Proteins in the insoluble fraction of Edo-period human dental calculus from Osaka, Japan

Dental calculus is dental plaque that mineralized on the teeth during life. It traps oral bacteria, proteins from saliva and gum fluid, and traces of food, and can preserve them for centuries. Calculus was scraped from the teeth of commoners buried in an Edo-period (1603–1868) cemetery in Osaka and decalcified with EDTA. This page covers the insoluble pellet left after decalcification, a mixture of human and bacterial proteins.

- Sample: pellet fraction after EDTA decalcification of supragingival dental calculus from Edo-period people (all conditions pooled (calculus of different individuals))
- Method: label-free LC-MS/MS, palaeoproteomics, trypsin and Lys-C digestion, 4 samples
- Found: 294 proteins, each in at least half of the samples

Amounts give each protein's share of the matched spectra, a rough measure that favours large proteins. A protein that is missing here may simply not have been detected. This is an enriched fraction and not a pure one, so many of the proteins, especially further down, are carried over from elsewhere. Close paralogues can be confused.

1. SERPINA1, Alpha-1-antitrypsin [P01009] from Homo sapiens | 11%
2. S100A9, Protein S100-A9 [P06702] from Homo sapiens | 7.7%
3. ALB, Albumin [P02768] from Homo sapiens | 7.4%
4. SERPINC1, Antithrombin-III [P01008] from Homo sapiens | 6.6%
5. PIP, Prolactin-inducible protein [P12273] from Homo sapiens | 3.5%
6. SERPINA3, Alpha-1-antichymotrypsin [P01011] from Homo sapiens | 3.4%
7. S100A8, Protein S100-A8 [P05109] from Homo sapiens | 3.2%
8. SERPINB10, Serpin B10 [P48595] from Homo sapiens | 2.7%
9. SERPINB1, Leukocyte elastase inhibitor [P30740] from Homo sapiens | 2.2%
10. DEFA3, Neutrophil defensin 3 [P59666] from Homo sapiens | 2%
11. MPO, Myeloperoxidase [P05164] from Homo sapiens | 2%
12. C3, Complement C3 [P01024] from Homo sapiens | 1.9%
13. LTF, Lactotransferrin [P02788] from Homo sapiens | 1.3%
14. LYZ, Lysozyme C [P61626] from Homo sapiens | 1.3%
15. BKH30_10460, Fructose-bisphosphate aldolase [A0A1Q8VNI1] from Actinomyces oris | 1.2%
16. SERPINB6, Serpin B6 [P35237] from Homo sapiens | 1.1%
17. gapA, Glyceraldehyde-3-phosphate dehydrogenase [A0A3S5ESL7] from Arachnia propionica | 1%
18. BKH30_05040, Glyceraldehyde-3-phosphate dehydrogenase [A0A1Q8VYZ0] from Actinomyces oris | 0.89%
19. IGKC, Immunoglobulin kappa constant [P01834] from Homo sapiens | 0.88%
20. RETN, Resistin [Q9HD89] from Homo sapiens | 0.85%
21. LEG1, Protein LEG1 homolog [Q6P5S2] from Homo sapiens | 0.79%
22. BKH30_01160, Sugar ABC transporter ATP-binding protein [A0A1Q8I1Z4] from Actinomyces oris | 0.75%
23. PSAP, Prosaposin [P07602] from Homo sapiens | 0.75%
24. CTSG, Cathepsin G [P08311] from Homo sapiens | 0.71%
25. CST4, Cystatin-S [P01036] from Homo sapiens | 0.65%
26. SERPING1, Plasma protease C1 inhibitor [P05155] from Homo sapiens | 0.65%
27. BPI, Bactericidal permeability-increasing protein [P17213] from Homo sapiens | 0.64%
28. tuf, Elongation factor Tu [A0ABX7Y8X8] from Arachnia rubra | 0.62%
29. AMY1A, Alpha-amylase 1A [P0DUB6] from Homo sapiens | 0.6%
30. GGH, Gamma-glutamyl hydrolase [Q92820] from Homo sapiens | 0.53%
31. AZGP1, Zinc-alpha-2-glycoprotein [P25311] from Homo sapiens | 0.52%
32. eno, Enolase [A0A2I1IRP2] from Actinomyces oris | 0.51%
33. pgk, Phosphoglycerate kinase [A0A1Q8I121] from Actinomyces oris | 0.5%
34. P0DOX5, Immunoglobulin gamma-1 heavy chain from Homo sapiens | 0.5%
35. SERPINB3, Serpin B3 [P29508] from Homo sapiens | 0.48%
36. TTR, Transthyretin [P02766] from Homo sapiens | 0.44%
37. RNASE3, Eosinophil cationic protein [P12724] from Homo sapiens | 0.41%
38. GM2A, Ganglioside GM2 activator [P17900] from Homo sapiens | 0.41%
39. ldh, L-lactate dehydrogenase [A0AAW9KHA1] from Actinomyces oris | 0.41%
40. groEL, Chaperonin GroEL [A0A1Q8VKK6] from Actinomyces oris | 0.41%
41. KLK1, Kallikrein-1 [P06870] from Homo sapiens | 0.41%
42. A2M, Alpha-2-macroglobulin [P01023] from Homo sapiens | 0.41%
43. IGHA1, Immunoglobulin heavy constant alpha 1 [P01876] from Homo sapiens | 0.4%
44. ORM1, Alpha-1-acid glycoprotein 1 [P02763] from Homo sapiens | 0.37%
45. CDA, Cytidine deaminase [P32320] from Homo sapiens | 0.37%
46. PRTN3, Myeloblastin [P24158] from Homo sapiens | 0.36%
47. pckG, Phosphoenolpyruvate carboxykinase [A0A1Q8VLC5] from Actinomyces oris | 0.32%
48. tuf, Elongation factor Tu [A0A109W9P1] from Actinomyces oris | 0.31%
49. gpmA, 2,3-bisphosphoglycerate-dependent phosphoglycerate mutase [A0A1Q8WUK1] from Actinomyces oris | 0.31%
50. C4A, Complement C4-A [P0C0L4] from Homo sapiens | 0.31%
51. IGHG2, Immunoglobulin heavy constant gamma 2 [P01859] from Homo sapiens | 0.29%
52. CP, Ceruloplasmin [P00450] from Homo sapiens | 0.28%
53. FLNA, Filamin-A [P21333] from Homo sapiens | 0.28%
54. PGLYRP1, Peptidoglycan recognition protein 1 [O75594] from Homo sapiens | 0.28%
55. groL1, Chaperonin GroEL [A0A3N4D7E9] from Arachnia propionica | 0.28%
56. eno, Enolase [A0AB37HT37] from Arachnia propionica | 0.28%
57. NPM1, Nucleophosmin [P06748] from Homo sapiens | 0.28%
58. dnaK, Chaperone protein DnaK [A0A1Q8V6G3] from Actinomyces oris | 0.27%
59. C4BPA, C4b-binding protein alpha chain [P04003] from Homo sapiens | 0.26%
60. BKH15_08680, HU family DNA-binding protein [A0A0X8K062] from Actinomyces oris | 0.26%
61. SERPINF2, Alpha-2-antiplasmin [P08697] from Homo sapiens | 0.25%
62. P0DOX8, Immunoglobulin lambda-1 light chain from Homo sapiens | 0.25%
63. BKH29_09290, Phosphoenolpyruvate-protein phosphotransferase [A0A1Q8V6X1] from Actinomyces oris | 0.24%
64. ilvC, Ketol-acid reductoisomerase (NADP(+)) [A0AAW9KC72] from Actinomyces oris | 0.24%
65. BKH29_00660, Fructose-bisphosphate aldolase [A0A1Q8VE72] from Actinomyces oris | 0.24%
66. S100A12, Protein S100-A12 [P80511] from Homo sapiens | 0.24%
67. LCP1, Plastin-2 [P13796] from Homo sapiens | 0.23%
68. fusA, Elongation factor G [A0A1Q8VRM5] from Actinomyces oris | 0.22%
69. fba_2, Fructose-bisphosphate aldolase [A0A3N4CZL6] from Arachnia propionica | 0.22%
70. HNRNPC, Heterogeneous nuclear ribonucleoproteins C1/C2 [P07910] from Homo sapiens | 0.22%
71. VASP, Vasodilator-stimulated phosphoprotein [P50552] from Homo sapiens | 0.22%
72. KRT6A, Keratin, type II cytoskeletal 6A [P02538] from Homo sapiens | 0.22%
73. AZU1, Azurocidin [P20160] from Homo sapiens | 0.22%
74. APCS, Serum amyloid P-component [P02743] from Homo sapiens | 0.21%
75. ELANE, Neutrophil elastase [P08246] from Homo sapiens | 0.21%
76. BKH31_04965, Formate acetyltransferase [A0A1Q8VGM1] from Actinomyces oris | 0.19%
77. pfp, Pyrophosphate--fructose 6-phosphate 1-phosphotransferase [A0A1Q8VRZ6] from Actinomyces oris | 0.19%
78. tpiA, Triosephosphate isomerase [A0A3P1T897] from Arachnia propionica | 0.19%
79. VTN, Vitronectin [P04004] from Homo sapiens | 0.19%
80. PARK7, Parkinson disease protein 7 [Q99497] from Homo sapiens | 0.19%
81. PIGR, Polymeric immunoglobulin receptor [P01833] from Homo sapiens | 0.19%
82. FK267_00925, Alpha-D-glucose phosphate-specific phosphoglucomutase [A0A508BR91] from Actinomyces oris | 0.18%
83. rplL, Large ribosomal subunit protein bL12 [A0A1Q8V4X0] from Actinomyces oris | 0.18%
84. KRT14, Keratin, type I cytoskeletal 14 [P02533] from Homo sapiens | 0.18%
85. atpD, ATP synthase subunit beta [A0A1Q8HZM8] from Actinomyces oris | 0.18%
86. GRN, Progranulin [P28799] from Homo sapiens | 0.18%
87. atpA, ATP synthase subunit alpha [A0A1Q8VRB9] from Actinomyces oris | 0.17%
88. rpsA, Small ribosomal subunit protein bS1 [A0A1Q8WD58] from Actinomyces oris | 0.17%
89. LCN2, Neutrophil gelatinase-associated lipocalin [P80188] from Homo sapiens | 0.17%
90. mdh_1, Malate dehydrogenase [A0A3S5ESS2] from Arachnia propionica | 0.17%
91. tuf, Elongation factor Tu [C0E071] from Corynebacterium matruchotii | 0.17%
92. CTSS, Cathepsin S [P25774] from Homo sapiens | 0.16%
93. HSPA1A, Heat shock 70 kDa protein 1A [P0DMV8] from Homo sapiens | 0.16%
94. SERPINA5, Plasma serine protease inhibitor [P05154] from Homo sapiens | 0.16%
95. BPIFA2, BPI fold-containing family A member 2 [Q96DR5] from Homo sapiens | 0.16%
96. NME1, Nucleoside diphosphate kinase A [P15531] from Homo sapiens | 0.16%
97. glgC, Glucose-1-phosphate adenylyltransferase [A0A1Q8XEX4] from Actinomyces oris | 0.16%
98. SERPINB8, Serpin B8 [P50452] from Homo sapiens | 0.16%
99. P4HB, Protein disulfide-isomerase [P07237] from Homo sapiens | 0.16%
100. rpoB, DNA-directed RNA polymerase subunit beta [A0AAW8LD44] from Actinomyces oris | 0.15%
101. TF, Serotransferrin [P02787] from Homo sapiens | 0.15%
102. GAPDH, Glyceraldehyde-3-phosphate dehydrogenase [P04406] from Homo sapiens | 0.15%
103. SLPI, Antileukoproteinase [P03973] from Homo sapiens | 0.15%
104. PLBD1, Phospholipase B-like 1 [Q6P4A8] from Homo sapiens | 0.14%
105. IGLC2, Immunoglobulin lambda constant 2 [P0DOY2] from Homo sapiens | 0.14%
106. TKT, Transketolase [P29401] from Homo sapiens | 0.14%
107. MMP9, Matrix metalloproteinase-9 [P14780] from Homo sapiens | 0.14%
108. S100A7, Protein S100-A7 [P31151] from Homo sapiens | 0.14%
109. rpsJ, Small ribosomal subunit protein uS10 [A0A0X8K0N8] from Actinomyces oris | 0.14%
110. SERPIND1, Heparin cofactor 2 [P05546] from Homo sapiens | 0.14%
111. CORO1A, Coronin-1A [P31146] from Homo sapiens | 0.13%
112. NPEPPS, Puromycin-sensitive aminopeptidase [P55786] from Homo sapiens | 0.13%
113. rplE, Large ribosomal subunit protein uL5 [A0A120KQ06] from Actinomyces oris | 0.13%
114. BKH28_06245, ABC transporter substrate-binding protein [A0A1Q8VNJ7] from Actinomyces oris | 0.13%
115. HP, Haptoglobin [P00738] from Homo sapiens | 0.12%
116. S100P, Protein S100-P [P25815] from Homo sapiens | 0.12%
117. P0DOX2, Immunoglobulin alpha-2 heavy chain from Homo sapiens | 0.12%
118. DMBT1, Scavenger receptor cysteine-rich domain-containing protein DMBT1 [Q9UGM3] from Homo sapiens | 0.12%
119. gap, Glyceraldehyde-3-phosphate dehydrogenase [A0A1Q8XHM5] from Actinomyces oris | 0.11%
120. BKH20_07585, PTS fructose transporter subunit IIB [A0A1Q8VZI0] from Actinomyces oris | 0.11%
121. CORMATOL_02022, Glutamate dehydrogenase [C0E4U7] from Corynebacterium matruchotii | 0.11%
122. pgm, Phosphoglucomutase, alpha-D-glucose phosphate-specific [C0E221] from Corynebacterium matruchotii | 0.11%
123. pduA_3, BMC domain-containing protein [A0A3N4D010] from Arachnia propionica | 0.11%
124. BKH20_02525, Serine/threonine protein kinase [A0A1Q8WB66] from Actinomyces oris | 0.11%
125. tsf, Elongation factor Ts [A0AAW8L843] from Actinomyces oris | 0.11%
126. rpoC, DNA-directed RNA polymerase subunit beta' [A0A1Q8HSY9] from Actinomyces oris | 0.11%
127. EII35_10170, ATP-dependent Clp protease ATP-binding subunit [A0A3P1WX71] from Arachnia propionica | 0.11%
128. clpB, Chaperone protein ClpB [C0E6D7] from Corynebacterium matruchotii | 0.11%
129. ASAH1, Acid ceramidase [Q13510] from Homo sapiens | 0.11%
130. BKH29_01160, CRP-like cAMP-activated global transcriptional regulator [A0A1Q8VEB9] from Actinomyces oris | 0.1%
131. BKH27_06505, Alpha-1,4 glucan phosphorylase [A0A1Q8VYE7] from Actinomyces oris | 0.1%
132. rplV, Large ribosomal subunit protein uL22 [A0A0X8K0N4] from Actinomyces oris | 0.1%
133. BKH32_01650, NDP-hexose 4-ketoreductase [A0A1Q8I3N1] from Actinomyces oris | 0.1%
134. PITHD1, PITH domain-containing protein 1 [Q9GZP4] from Homo sapiens | 0.094%
135. KNG1, Kininogen-1 [P01042] from Homo sapiens | 0.094%
136. HPX, Hemopexin [P02790] from Homo sapiens | 0.094%
137. SERPINA4, Kallistatin [P29622] from Homo sapiens | 0.094%
138. HSPA5, Endoplasmic reticulum chaperone BiP [P11021] from Homo sapiens | 0.094%
139. JCHAIN, Immunoglobulin J chain [P01591] from Homo sapiens | 0.093%
140. CSTA, Cystatin-A [P01040] from Homo sapiens | 0.093%
141. CTSZ, Cathepsin Z [Q9UBR2] from Homo sapiens | 0.093%
142. pgi, Glucose-6-phosphate isomerase [A0AAE4G2A1] from Actinomyces oris | 0.091%
143. rplJ, Large ribosomal subunit protein uL10 [A0A1Q8V4W2] from Actinomyces oris | 0.091%
144. mdh, Malate dehydrogenase [A0A1Q8HZ30] from Actinomyces oris | 0.091%
145. rpsG, Small ribosomal subunit protein uS7 [A0A0X8K0N9] from Actinomyces oris | 0.091%
146. BKH31_06095, Glycosyl transferase family 1 [A0A1Q8VFP6] from Actinomyces oris | 0.091%
147. glgB, 1,4-alpha-glucan branching enzyme GlgB [A0A1Q8VY95] from Actinomyces oris | 0.091%
148. AHSG, Alpha-2-HS-glycoprotein [P02765] from Homo sapiens | 0.088%
149. ITIH4, Inter-alpha-trypsin inhibitor heavy chain H4 [Q14624] from Homo sapiens | 0.086%
150. RNASET2, Ribonuclease T2 [O00584] from Homo sapiens | 0.086%
151. TXN, Thioredoxin [P10599] from Homo sapiens | 0.082%
152. CALM1, Calmodulin-1 [P0DP23] from Homo sapiens | 0.082%
153. PPIB, Peptidyl-prolyl cis-trans isomerase B [P23284] from Homo sapiens | 0.082%
154. CRP, C-reactive protein [P02741] from Homo sapiens | 0.082%
155. HSPE1, 10 kDa heat shock protein, mitochondrial [P61604] from Homo sapiens | 0.082%
156. A1BG, Alpha-1B-glycoprotein [P04217] from Homo sapiens | 0.082%
157. rplL, Large ribosomal subunit protein bL12 [A0ABX7Y840] from Arachnia rubra | 0.08%
158. BKH30_13405, Cell wall synthesis protein Wag31 [A0A1Q8V6B7] from Actinomyces oris | 0.08%
159. BKH30_07910, Glutamate dehydrogenase [A0A1Q8VUR5] from Actinomyces oris | 0.08%
160. IGHM, Immunoglobulin heavy constant mu [P01871] from Homo sapiens | 0.075%
161. ACTG1, Actin, cytoplasmic 2 [P63261] from Homo sapiens | 0.075%
162. ZG16B, Pancreatic adenocarcinoma up-regulated factor [Q96DA0] from Homo sapiens | 0.075%
163. etfB, Electron transfer flavoprotein subunit beta [X5F5X5] from Neisseria meningitidis | 0.072%
164. FTL, Ferritin light chain [P02792] from Homo sapiens | 0.072%
165. dnaK, Chaperone protein DnaK [A0A3S4W8E9] from Arachnia propionica | 0.072%
166. BKH27_12675, Phage shock protein A [A0A1Q8VT13] from Actinomyces oris | 0.068%
167. ppk2, ADP/GDP-polyphosphate phosphotransferase [A0A508BKH6] from Actinomyces oris | 0.068%
168. RMW62_10715, 6-phosphofructokinase [A0AAE4G2U9] from Actinomyces oris | 0.068%
169. tpiA, Triosephosphate isomerase [A0A1Q8WX06] from Actinomyces oris | 0.068%
170. groL, Chaperonin GroEL [A0A1Q8VNK6] from Actinomyces oris | 0.068%
171. BKH20_09810, DUF4921 domain-containing protein [A0A1Q8WLL5] from Actinomyces oris | 0.068%
172. COL1A1, Collagen alpha-1(I) chain [P02452] from Homo sapiens | 0.067%
173. S100A6, Protein S100-A6 [P06703] from Homo sapiens | 0.067%
174. FAH, Fumarylacetoacetase [P16930] from Homo sapiens | 0.063%
175. GSTO1, Glutathione S-transferase omega-1 [P78417] from Homo sapiens | 0.063%
176. MYH9, Myosin-9 [P35579] from Homo sapiens | 0.063%
177. PRCP, Lysosomal Pro-X carboxypeptidase [P42785] from Homo sapiens | 0.063%
178. CST2, Cystatin-SA [P09228] from Homo sapiens | 0.063%
179. SERPINA6, Corticosteroid-binding globulin [P08185] from Homo sapiens | 0.063%
180. CTSC, Dipeptidyl peptidase 1 [P53634] from Homo sapiens | 0.063%
181. SERPINB9, Serpin B9 [P50453] from Homo sapiens | 0.063%
182. CDH1, Cadherin-1 [P12830] from Homo sapiens | 0.063%
183. APEH, Acylamino-acid-releasing enzyme [P13798] from Homo sapiens | 0.063%
184. BKH15_11540, Phosphocarrier protein HPr [A0A120KQ00] from Actinomyces oris | 0.057%
185. BKH29_09240, Pyruvate kinase [A0A1Q8V771] from Actinomyces oris | 0.057%
186. J5A53_04600, Ferritin [A0AB37I6M3] from Arachnia propionica | 0.056%
187. fumC, Fumarate hydratase class II [A0A1Q8VWM2] from Actinomyces oris | 0.056%
188. clpB, Chaperone protein ClpB [A0A1Q8WPJ7] from Actinomyces oris | 0.056%
189. RF687_04095, Aspartate aminotransferase family protein [A0AAW8L6H1] from Actinomyces oris | 0.056%
190. pdxS, Pyridoxal 5'-phosphate synthase subunit PdxS [A0A1Q8W1F6] from Actinomyces oris | 0.056%
191. dnaK, Chaperone protein DnaK [C0E674] from Corynebacterium matruchotii | 0.056%
192. rho, Transcription termination factor Rho [A0A3P1WVA2] from Arachnia propionica | 0.056%
193. J5A53_12470, Methylmalonyl-CoA carboxyltransferase 5S subunit [A0A3N4CWT4] from Arachnia propionica | 0.056%
194. ftsZ, Cell division protein FtsZ [C0E4N6] from Corynebacterium matruchotii | 0.056%
195. NCTC12967_01373, 4-hydroxyphenylpyruvate dioxygenase and related hemolysins [A0A3S4UCB5] from Arachnia propionica | 0.056%
196. KRT9, Keratin, type I cytoskeletal 9 [P35527] from Homo sapiens | 0.056%
197. glpK, Glycerol kinase [A0A1Q8WQW5] from Actinomyces oris | 0.056%
198. rpsB, Small ribosomal subunit protein uS2 [A0AAW8L6E9] from Actinomyces oris | 0.056%
199. rpoC, DNA-directed RNA polymerase subunit beta' [C0E030] from Corynebacterium matruchotii | 0.056%
200. pgk, Phosphoglycerate kinase [A0A3N4CVA9] from Arachnia propionica | 0.056%
201. rpsC, Small ribosomal subunit protein uS3 [C0E099] from Corynebacterium matruchotii | 0.056%
202. rplS, Large ribosomal subunit protein bL19 [A0A0X8K2Y6] from Actinomyces oris | 0.056%
203. pckG, Phosphoenolpyruvate carboxykinase [A0A3S4U4K9] from Arachnia propionica | 0.056%
204. A0A3P1T9X8, DNA-directed RNA polymerase subunit alpha from Arachnia propionica | 0.056%
205. BKH27_02410, Dihydrolipoyl dehydrogenase [A0A1Q8W1B7] from Actinomyces oris | 0.056%
206. rpsL, Small ribosomal subunit protein uS12 [A0A3P1WUK7] from Arachnia propionica | 0.056%
207. groL2, Chaperonin GroEL [A0A3N4D9K8] from Arachnia propionica | 0.056%
208. A0A3N4CUX6, Alanine dehydrogenase from Arachnia propionica | 0.056%
209. gdhA3, Glutamate dehydrogenase [X5ELB4] from Neisseria meningitidis | 0.056%
210. GDI2, Rab GDP dissociation inhibitor beta [P50395] from Homo sapiens | 0.052%
211. BKH29_08445, NAD-dependent malic enzyme [A0A1Q8V870] from Actinomyces oris | 0.046%
212. BKH30_09815, Methylmalonate-semialdehyde dehydrogenase (Acylating) [A0A1Q8VQ21] from Actinomyces oris | 0.046%
213. BKH32_09035, Phosphate acetyltransferase [A0A1Q8HZF9] from Actinomyces oris | 0.046%
214. rpsC, Small ribosomal subunit protein uS3 [A0A1Q8V5F6] from Actinomyces oris | 0.046%
215. rpsK, Small ribosomal subunit protein uS11 [A0A0X8K0M8] from Actinomyces oris | 0.046%
216. BKH31_03745, ferredoxin--NADP(+) reductase [A0A1Q8VI43] from Actinomyces oris | 0.046%
217. rplB, Large ribosomal subunit protein uL2 [A0A0X8K180] from Actinomyces oris | 0.046%
218. BKH20_10400, Acetolactate synthase small subunit [A0A1Q8WL47] from Actinomyces oris | 0.046%
219. sufC, Fe-S cluster assembly ATPase SufC [A0AB37HSE1] from Arachnia propionica | 0.046%
220. BKH31_05485, Mercuric reductase [A0A1Q8VFY4] from Actinomyces oris | 0.046%
221. IGHV3-30-5, Immunoglobulin heavy variable 3-30-5 [P0DP03] from Homo sapiens | 0.043%
222. B2M, Beta-2-microglobulin [P61769] from Homo sapiens | 0.043%
223. GNS, N-acetylglucosamine-6-sulfatase [P15586] from Homo sapiens | 0.041%
224. BPIFB2, BPI fold-containing family B member 2 [Q8N4F0] from Homo sapiens | 0.041%
225. GUSB, Beta-glucuronidase [P08236] from Homo sapiens | 0.041%
226. ENO1, Alpha-enolase [P06733] from Homo sapiens | 0.041%
227. ANXA1, Annexin A1 [P04083] from Homo sapiens | 0.041%
228. CRISP3, Cysteine-rich secretory protein 3 [P54108] from Homo sapiens | 0.041%
229. SOD1, Superoxide dismutase [Cu-Zn] [P00441] from Homo sapiens | 0.041%
230. TGM3, Protein-glutamine gamma-glutamyltransferase E [Q08188] from Homo sapiens | 0.041%
231. CIJ84_04730, Aldehyde dehydrogenase [A0AB37KAW9] from Neisseria meningitidis | 0.041%
232. ORM2, Alpha-1-acid glycoprotein 2 [P19652] from Homo sapiens | 0.041%
233. CORO1C, Coronin-1C [Q9ULV4] from Homo sapiens | 0.041%
234. FN1, Fibronectin [P02751] from Homo sapiens | 0.041%
235. BKH31_03060, Fe-S cluster assembly ATPase SufC [A0A1Q8HXK8] from Actinomyces oris | 0.034%
236. BKH30_12730, Autonomous glycyl radical cofactor GrcA [A0A1Q8VDM6] from Actinomyces oris | 0.034%
237. A0A3N4CV07, Ribosome hibernation promoting factor from Arachnia propionica | 0.034%
238. BKH15_08610, Aspartokinase [A0A1Q8X793] from Actinomyces oris | 0.034%
239. rplR, Large ribosomal subunit protein uL18 [A0A0X8K457] from Actinomyces oris | 0.034%
240. BKH29_12015, dTDP-glucose 4,6-dehydratase [A0A1Q8V4Y5] from Actinomyces oris | 0.034%
241. BKH28_01410, Band 7 domain-containing protein [A0A1Q8VRY8] from Actinomyces oris | 0.034%
242. rplK, Large ribosomal subunit protein uL11 [A0A0X8K0S3] from Actinomyces oris | 0.034%
243. BKH15_00650, DEAD/DEAH box helicase [A0A1Q8XI46] from Actinomyces oris | 0.034%
244. CTSD, Cathepsin D [P07339] from Homo sapiens | 0.031%
245. ARCN1, Coatomer subunit delta [P48444] from Homo sapiens | 0.031%
246. NPC2, NPC intracellular cholesterol transporter 2 [P61916] from Homo sapiens | 0.031%
247. COMP, Cartilage oligomeric matrix protein [P49747] from Homo sapiens | 0.031%
248. GMFB, Glia maturation factor beta [P60983] from Homo sapiens | 0.031%
249. HRG, Histidine-rich glycoprotein [P04196] from Homo sapiens | 0.031%
250. RALY, RNA-binding protein Raly [Q9UKM9] from Homo sapiens | 0.031%
251. AGA, N(4)-(beta-N-acetylglucosaminyl)-L-asparaginase [P20933] from Homo sapiens | 0.031%
252. CAPN1, Calpain-1 catalytic subunit [P07384] from Homo sapiens | 0.031%
253. ANPEP, Aminopeptidase N [P15144] from Homo sapiens | 0.031%
254. KRT5, Keratin, type II cytoskeletal 5 [P13647] from Homo sapiens | 0.031%
255. SERPINB4, Serpin B4 [P48594] from Homo sapiens | 0.031%
256. SUPT16H, FACT complex subunit SPT16 [Q9Y5B9] from Homo sapiens | 0.031%
257. rplC, Large ribosomal subunit protein uL3 [A0A1Q8WR22] from Actinomyces oris | 0.023%
258. tig, Trigger factor [A0A1Q8I309] from Actinomyces oris | 0.023%
259. RMW62_12005, Glucokinase [A0AAE4G607] from Actinomyces oris | 0.023%
260. rplX, Large ribosomal subunit protein uL24 [A0A120KQ05] from Actinomyces oris | 0.023%
261. rpsO, Small ribosomal subunit protein uS15 [A0A1Q8VAV3] from Actinomyces oris | 0.023%
262. rplW, Large ribosomal subunit protein uL23 [A0A0X8K0N5] from Actinomyces oris | 0.023%
263. aspA, Aspartate ammonia-lyase [A0A448MV78] from Arachnia propionica | 0.023%
264. CFB, Complement factor B [P00751] from Homo sapiens | 0.023%
265. FK267_08690, DUF1729 domain-containing protein [A0A508BD85] from Actinomyces oris | 0.023%
266. pknB, non-specific serine/threonine protein kinase [A0A508BYF7] from Actinomyces oris | 0.023%
267. RF687_02845, FHA domain-containing protein [A0AAW8L8N3] from Actinomyces oris | 0.023%
268. LDHA, L-lactate dehydrogenase A chain [P00338] from Homo sapiens | 0.023%
269. pnp, Polyribonucleotide nucleotidyltransferase [A0A1Q8VIB1] from Actinomyces oris | 0.023%
270. ackA, Acetate kinase [A0A1Q8VXH7] from Actinomyces oris | 0.023%
271. infB, Translation initiation factor IF-2 [A0A508BP89] from Actinomyces oris | 0.023%
272. BKH15_04885, PTS fructose transporter subunit IIB [A0A0X8K1X5] from Actinomyces oris | 0.023%
273. BKH31_07825, Homoserine dehydrogenase [A0A1Q8VDN0] from Actinomyces oris | 0.023%
274. glyA, Serine hydroxymethyltransferase [A0A1Q8VN66] from Actinomyces oris | 0.023%
275. QU665_02195, Nicotinate phosphoribosyltransferase [A0AAW9KTI9] from Actinomyces oris | 0.023%
276. rho, Transcription termination factor Rho [A0AAE4K1I7] from Actinomyces oris | 0.023%
277. raiA, Ribosome hibernation promoting factor [A0A1Q8W6Q6] from Actinomyces oris | 0.023%
278. BKH15_12125, DUF3117 domain-containing protein [A0A1Q8XBW6] from Actinomyces oris | 0.023%
279. RF687_03645, Carbohydrate kinase [A0AAW8L7M7] from Actinomyces oris | 0.011%
280. HBB, Hemoglobin subunit beta [P68871] from Homo sapiens | 0.011%
281. S100A4, Protein S100-A4 [P26447] from Homo sapiens | 0.011%
282. APOD, Apolipoprotein D [P05090] from Homo sapiens | 0.011%
283. sdhA, succinate dehydrogenase [A0A1Q8VUK9] from Actinomyces oris | 0.011%
284. PYGL, Glycogen phosphorylase, liver form [P06737] from Homo sapiens | 0.011%
285. ARHGDIB, Rho GDP-dissociation inhibitor 2 [P52566] from Homo sapiens | 0.011%
286. CAMP, Cathelicidin antimicrobial peptide [P49913] from Homo sapiens | 0.011%
287. rpoA, DNA-directed RNA polymerase subunit alpha [A0A1Q8V5G8] from Actinomyces oris | 0.011%
288. APOA1, Apolipoprotein A-I [P02647] from Homo sapiens | 0.011%
289. leuA, 2-isopropylmalate synthase [A0A1Q8XF21] from Actinomyces oris | 0.011%
290. ppa, Inorganic pyrophosphatase [A0A1Q8WQR1] from Actinomyces oris | 0.011%
291. KRT6B, Keratin, type II cytoskeletal 6B [P04259] from Homo sapiens | 0.011%
292. MSN, Moesin [P26038] from Homo sapiens | 0.011%
293. COL1A2, Collagen alpha-2(I) chain [P08123] from Homo sapiens | 0.011%
294. FGG, Fibrinogen gamma chain [P02679] from Homo sapiens | 0.011%

Human innate-immune and plasma proteins lead the list: alpha-1-antitrypsin, antithrombin-III, albumin and the neutrophil proteins S100-A8/A9, myeloperoxidase, defensin 3 and cathepsin G, as expected from gum inflammation and gingival crevicular fluid. Salivary proteins such as prolactin-inducible protein, cystatin-S, lysozyme and alpha-amylase also appear. The bacterial rows are mostly abundant housekeeping and glycolytic enzymes such as aldolase, GAPDH, enolase and elongation factor Tu, from typical plaque-forming genera such as Corynebacterium and Actinomyces. Values are each protein's share of the spectra in the sample, not absolute amounts. Ancient proteins are degraded, so their ranking reflects preservation as well as how much was originally present.